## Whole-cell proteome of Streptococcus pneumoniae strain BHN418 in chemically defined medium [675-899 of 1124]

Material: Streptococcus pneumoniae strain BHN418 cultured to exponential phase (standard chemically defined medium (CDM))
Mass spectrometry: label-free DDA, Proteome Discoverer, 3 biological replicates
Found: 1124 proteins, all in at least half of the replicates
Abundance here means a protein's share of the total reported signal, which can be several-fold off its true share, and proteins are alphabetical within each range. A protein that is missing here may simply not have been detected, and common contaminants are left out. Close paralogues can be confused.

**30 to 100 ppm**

| Gene or accession | Description |
| --- | --- |
| alr | Alanine racemase |
| anotationx31 | namex31 |
| coaE | Dephospho-CoA kinase |
| cpsB | Tyrosine-protein phosphatase CpsB |
| divIB | Cell division protein DivIB |
| ENSEMBL:ENSBTAP00000025008 | (Bos taurus) hypothetical protein |
| gtfA | UDP-N-acetylglucosamine--peptide N-acetylglucosaminyltransferase GtfA subunit |
| helicase | namex398 |
| hrcA | Heat-inducible transcription repressor HrcA |
| iga | Immunoglobulin A1 protease |
| lacA | Galactose-6-phosphate isomerase subunit LacA |
| lacG2 | 6-phospho-beta-galactosidase 2 |
| lytB | Putative endo-beta-N-acetylglucosaminidase |
| miaA | tRNA dimethylallyltransferase |
| msrAB2 | Peptide methionine sulfoxide reductase MsrA/MsrB 2 |
| mutM | Formamidopyrimidine-DNA glycosylase |
| nadK | NAD kinase |
| NrdH-redoxin | namex1155 |
| proB | Glutamate 5-kinase |
| psaA | Manganese ABC transporter substrate-binding lipoprotein PsaA |
| recG | ATP-dependent DNA helicase RecG |
| recR | Recombination protein RecR |
| rexA | Exonuclease/helicase subunit RexA |
| rnc | Ribonuclease 3 |
| rqcP | RQC P-site tRNA stabilizing factor |
| ruvA | Holliday junction branch migration complex subunit RuvA |
| sepF | Cell division protein SepF |
| smpB | SsrA-binding protein |
| SP_0078 | Trk family potassium uptake protein |
| SP_0083 | DNA-binding response regulator |
| SP_0084 | sensor histidine kinase |
| sp_0105 | L-serine dehydratase, iron-sulfur-dependent subunit alpha |
| SP_0111 | amino acid ABC transporter ATP-binding protein |
| SP_0157 | Uncharacterized protein |
| SP_0163 | transcriptional regulator PlcR |
| SP_0168 | macrolide efflux protein |
| SP_0189 | transcriptional regulator spx |
| SP_0247 | transcriptional regulator |
| sp_0253 | glycerol dehydrogenase (EC:1.1.1.6) |
| sp_0330 | sugar binding transcriptional regulator RegR |
| SP_0332 | DUF3278 domain-containing protein |
| SP_0368 | Endo-alpha-N-acetylgalactosaminidase |
| SP_0376 | DNA-binding response regulator ritR |
| SP_0387 | DNA-binding response regulator |
| SP_0408 | sodium:alanine symporter family protein |
| SP_0409 | Carboxymuconolactone decarboxylase-like domain-containing protein |
| sp_0446 | acetolactate synthase 3 regulatory subunit (EC:2.2.1.6) |
| SP_0479 | Trk family potassium uptake protein |
| SP_0481 | DNA-directed RNA polymerase subunit delta |
| SP_0483 | Putative ABC transporter ATP-binding protein SP_0483 |
| SP_0505 | type I restriction-modification system subunit S |
| sp_0510 | type I restriction-modification system, R subunit |
| SP_0562 | Hemerythrin HHE cation binding domain subfamily |
| SP_0563 | Aldose 1-epimerase |
| SP_0564 | Helicase |
| SP_0571 | cell filamentation protein Fic-like protein |
| SP_0577 | PTS system beta-glucosides-specific transporter subunit IIABC |
| SP_0590 | acetyltransferase |
| sp_0599 | transmembrane protein Vexp1 |
| sp_0611 | single-stranded-DNA-specific exonuclease RecJ |
| sp_0614 | tributyrin esterase |
| SP_0619 | Calcineurin-like phosphoesterase domain-containing protein |
| SP_0636 | ABC transporter ATP-binding protein |
| sp_0648 | beta-galactosidase |
| SP_0661 | DNA-binding response regulator |
| SP_0662 | sensor histidine kinase |
| SP_0663 | UPF0340 protein SP_0663 |
| SP_0665 | chorismate binding protein |
| SP_0667 | choline-binding protein |
| SP_0675 | short chain dehydrogenase/reductase family oxidoreductase |
| sp_0750 | branched-chain amino acid ABC transporter permease |
| sp_0765 | DNA polymerase III subunit delta |
| SP_0767 | Transcriptional regulator |
| SP_0782 | Transcriptional coactivator p15 (PC4) C-terminal domain-containing protein |
| SP_0791 | aldo/keto reductase |
| SP_0841 | Methyltransferase small domain-containing protein |
| SP_0847 | sugar ABC transporter permease |
| SP_0848 | sugar ABC transporter permease |
| sp_0875 | lactose phosphotransferase system repressor |
| SP_0876 | 1-phosphofructokinase |
| SP_0892 | type I restriction-modification system, R subunit |
| SP_0899 | DUF4300 domain-containing protein |
| SP_0901 | Uncharacterized protein |
| SP_0906 | Type II restriction endonuclease DpnI |
| SP_0913 | ABC transporter permease |
| sp_0916 | lysine decarboxylase |
| sp_0920 | carboxynorspermidine decarboxylase |
| SP_0946 | S1 motif domain-containing protein |
| SP_0948 | PhoH family protein |
| SP_0974 | preprotein translocase subunit SecG |
| SP_1000 | surface-exposed thioredoxin-family lipoprotein 2 |
| sp_1002 | adhesion lipoprotein |
| SP_1035 | iron-compound ABC transporter ATP-binding protein |
| SP_1045 | Putative lipid kinase SP_1045 |
| SP_1067 | cell division protein FtsW |
| SP_1071 | ABC transporter ATP-binding protein |
| sp_1075 | glycosyl transferase CpoA |
| SP_1076 | group 1 glycosyl transferase |
| SP_1089 | glutamine amidotransferase |
| SP_1094 | class-V aminotransferase |
| SP_1096 | CYTH domain-containing protein |
| SP_1164 | acetoin dehydrogenase, E1 component subunit alpha |
| SP_1201 | serine/threonine protein phosphatase |
| sp_1202 | DNA repair protein RecN |
| sp_1203 | transcriptional repressor |
| sp_1225 | vicX protein |
| SP_1226 | sensory box sensor histidine kinase |
| SP_1230 | phosphopantothenate--cysteine ligase |
| SP_1231 | phosphopantothenoylcysteine decarboxylase (EC:4.1.1.36) |
| SP_1236 | acetyltransferase |
| SP_1246 | Cof family protein |
| sp_1273 | licD1 protein |
| SP_1282 | ABC transporter ATP-binding protein |
| SP_1366 | group 1 glycosyl transferase |
| sp_1367 | licD3 protein |
| sp_1370 | shikimate kinase |
| sp_1392 | alpha-acetolactate decarboxylase |
| SP_1398 | phosphate ABC transporter permease |
| SP_1399 | phosphate ABC transporter permease |
| SP_1402 | NOL1/NOP2/sun family protein |
| SP_1409 | coproporphyrinogen III oxidase |
| SP_1446 | GntR family transcriptional regulator |
| SP_1451 | Cof family protein |
| SP_1461 | amino acid ABC transporter permease |
| SP_1464 | acetyltransferase |
| SP_1473 | UPF0291 protein SP_1473 |
| sp_1479 | peptidoglycan N-acetylglucosamine deacetylase A |
| SP_1483 | DEAD/DEAH box helicase |
| SP_1505 | Membrane protein |
| SP_1522 | Conserved domain protein |
| SP_1523 | Snf2 family protein |
| SP_1524 | class II aminotransferase |
| SP_1525 | cystathionine gamma-synthase (EC:2.5.1.48) |
| SP_1536 | Methyltransferase small domain-containing protein |
| SP_1552 | cation efflux family protein |
| SP_1565 | Putative gluconeogenesis factor |
| sp_1590 | conserved_hypothetical_protein |
| SP_1601 | Pr6Pr family membrane protein |
| sp_1602 | phnA protein |
| SP_1610 | SAM-dependent methyltransferase |
| SP_1636 | Rrf2 family protein |
| SP_1637 | Calcineurin-like phosphoesterase domain-containing protein |
| SP_1683 | sugar ABC transporter substrate-binding protein |
| SP_1704 | ABC transporter ATP-binding protein |
| SP_1731 | Threonine/serine exporter-like N-terminal domain-containing protein |
| sp_1734 | rRNA methyltransferase rsmB |
| sp_1736 | primosome assembly protein PriA |
| SP_1743 | Methyltransferase domain-containing protein |
| SP_1750 | Hydrolase, haloacid dehalogenase-like family |
| SP_1781 | 16S ribosomal RNA methyltransferase rsmE |
| SP_1799 | LacI family transcriptional regulator |
| SP_1802 | Alkaline shock response membrane anchor protein AmaP |
| sp_1817 | anthranilate synthase component I |
| SP_1821 | LacI family transcriptional regulator |
| SP_1838 | glycosyl transferase family protein |
| SP_1863 | MarR family transcriptional regulator |
| SP_1893 | O-antigen ligase-related domain-containing protein |
| SP_1909 | short chain dehydrogenase/reductase family oxidoreductase |
| SP_1969 | type II DNA modification methyltransferase |
| SP_1973 | spoU rRNA methylase |
| sp_1983 | ribulose-phosphate 3-epimerase |
| SP_1987 | ABC transporter ATP-binding protein |
| SP_1996 | universal stress protein |
| SP_1998 | L-asparaginase |
| SP_2011 | ribosomal large subunit pseudouridine synthase D |
| SP_2023 | PTS system transporter subunit IIB |
| SP_2027 | MORN repeat protein |
| SP_2045 | DNA methylase adenine-specific domain-containing protein |
| SP_2057 | Acyltransferase family (attenuator of drug resistance) |
| sp_2083 | sensor histidine kinase PnpS |
| SP_2125 | MIP18 family-like domain-containing protein |
| sp_2172 | adc operon repressor AdcR |
| sp_2173 | dltD protein |
| SP_2193 | DNA-binding response regulator |
| SP_2209 | Xaa-Pro dipeptidase |
| sp_2219 | hypothetical protein |
| SP_2224 | M16 family peptidase |
| SP_2225 | Peptidase M16 C-terminal domain-containing protein |
| sp_2236 | sensor histidine kinase ComD |
| SP_2240 | spspoJ protein |
| sp_x1188 | anotationx1188 |
| sp_x1750 | anotationx1750 |
| sulD | Bifunctional folate synthesis protein |
| thioredoxin | namex1910 |
| tmk | Thymidylate kinase |
| trmD | tRNA (guanine-N(1)-)-methyltransferase |
| udk | Uridine kinase |
| uvrC | UvrABC system protein C |
| xseA | Exodeoxyribonuclease 7 large subunit |
| xseB | Exodeoxyribonuclease 7 small subunit |

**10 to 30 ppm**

| Gene or accession | Protein name |
| --- | --- |
| aguA | Putative agmatine deiminase |
| argR | Arginine repressor |
| aroE | Shikimate dehydrogenase (NADP(+)) |
| ciaH | Sensor protein CiaH |
| fni | Isopentenyl-diphosphate delta-isomerase |
| H-INV:HIT000292931 |  |
| htpX | Protease HtpX homolog |
| rsgA | Small ribosomal subunit biogenesis GTPase RsgA |
| SP_0127 | Gcp-like domain-containing protein |
| SP_0197 | dihydrofolate synthetase |
| SP_0198 | putatives Lipocalin |
| sp_0603 | DNA-binding response regulator VncR |
| sp_0933 | pyrroline-5-carboxylate reductase |
| sp_0980 | O-methyltransferase |
| SP_0984 | phosphoglycerate mutase |
| SP_1004 | Pneumococcal histidine triad protein E |
| SP_1111 | DUF2179 domain-containing protein |
| SP_1235 | MutT/nudix family protein |
| SP_1288 | UPF0122 protein SP_1288 |
| SP_1341 | ABC transporter ATP-binding protein |
| SP_1365 | glycosyl transferase family protein |
| SP_1408 | acyl-ACP thioesterase |
| SP_1547 | UPF0246 protein SP_1547 |
| SP_1638 | iron-dependent transcriptional regulator |
| sp_1648 | manganese ABC transporter ATP-binding protein |
| SP_1706 | Uncharacterized protein |
| SP_1726 | 3-hydroxy-3-methylglutaryl-CoA reductase |
| SP_2020 | GntR family transcriptional regulator |
| SP_2021 | glycosyl hydrolase |
| SP_2095 | 5-formyltetrahydrofolate cyclo-ligase |
| sp_2222 | CDP-diacylglycerol--glycerol-3-phosphate 3-phosphatidyltransferase |
| SP_2226 | Uncharacterized protein |
| sp_x1229 | anotationx1229 |
| sp_x1495 | anotationx1495 |
| ung | Uracil-DNA glycosylase |